Title: Tc00.1047053506977.60 – MICOS complex subunit MIC10 in Trypanosoma cruzi [Q4DBY3]

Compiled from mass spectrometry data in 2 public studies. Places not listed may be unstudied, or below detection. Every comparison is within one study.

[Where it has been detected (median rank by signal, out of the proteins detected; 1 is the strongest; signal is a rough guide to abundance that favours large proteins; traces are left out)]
amastigotes	rank 12 of 4700 (1 study)
trypomastigotes	rank 20 of 3400 (1 study)
epimastigotes	rank 42 of 7500 (1 study)
cultured cells (Trypanosoma cruzi with Rattus norvegicus)	rank 1000 of 3100 (1 study)
cultured cells	rank 1700 of 3200 (1 study)

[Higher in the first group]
metacyclic trypomastigotes vs epimastigotes, in Trypanosoma cruzi Sylvio X10 metacyclic trypomastigotes purified from culture vs Trypanosoma cruzi Sylvio X10 epimastigotes from axenic culture: 2.6-fold (n=4)
amastigotes vs epimastigotes, in Trypanosoma cruzi Sylvio X10 amastigotes purified from infected H9-C2 cardiomyocyte cultures vs Trypanosoma cruzi Sylvio X10 epimastigotes from axenic culture: 2.3-fold (n=4)
cell-derived trypomastigotes vs epimastigotes, in Trypanosoma cruzi Sylvio X10 cell culture-derived trypomastigotes from infected H9-C2 cardiomyocyte cultures vs Trypanosoma cruzi Sylvio X10 epimastigotes from axenic culture: 1.7-fold (n=4)